**Rattus norvegicus Leucine rich repeat containing 20 (Lrrc20)**

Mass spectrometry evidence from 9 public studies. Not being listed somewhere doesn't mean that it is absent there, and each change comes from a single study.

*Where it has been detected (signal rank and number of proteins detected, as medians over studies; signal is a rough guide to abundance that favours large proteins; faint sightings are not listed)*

* plantaris muscle — no. 620 of 1100 (1 study)
* heart — no. 2200 of 5500 (4 studies, 1600 to 3500)
* left ventricle — no. 3300 of 5400 (1 study)
* NR8383 cells — no. 3600 of 6000 (1 study)
* right ventricle — no. 3500 of 5300 (1 study)

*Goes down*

* Tbx18 transduction vs GFP transduction [neonatal rat ventricular myocytes in culture]: 1.4x (n=5)

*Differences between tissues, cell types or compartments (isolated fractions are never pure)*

* cytoplasm vs total lysate [Rattus norvegicus INS-1E cells]: 3.1x higher (n=3)
* left atrium vs left ventricle [heart tissue of rats]: 1.8x lower (n=3)